## fliA, RNA polymerase sigma factor FliA in Pseudomonas aeruginosa [P29248]

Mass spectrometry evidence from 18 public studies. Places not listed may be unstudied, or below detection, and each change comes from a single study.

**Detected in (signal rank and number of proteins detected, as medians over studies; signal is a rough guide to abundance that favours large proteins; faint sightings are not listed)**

cultured cells (Pseudomonas aeruginosa with Pseudomonas phage WCHPA-P1) — rank 810 of 3400 (1 study)
cultured cells (Pseudomonas aeruginosa with Pseudomonas phage phiKZ) — rank 1100 of 3000 (2 studies, 650 to 1600)
cultured cells — rank 1200 of 2800 (14 studies, middle half 940 to 1300)
intracellular in epithelial cells (Pseudomonas aeruginosa with Homo sapiens) — rank 2400 of 4200 (1 study)

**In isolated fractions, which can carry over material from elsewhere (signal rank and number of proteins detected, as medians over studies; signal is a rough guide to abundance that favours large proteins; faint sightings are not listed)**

cultured cells, soluble fraction — rank 640 of 2200 (1 study)
cultured cells, membranes — rank 970 of 3600 (1 study)

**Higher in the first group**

10 µM D3 vs DMSO — Pseudomonas aeruginosa PAO1 cells — 1.6× (n=4)

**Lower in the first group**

nutrient-replete growth vs 48 h nitrogen starvation — Pseudomonas aeruginosa UCBPP-PA14 cells in MOPS minimal medium — 2.3× (n=4)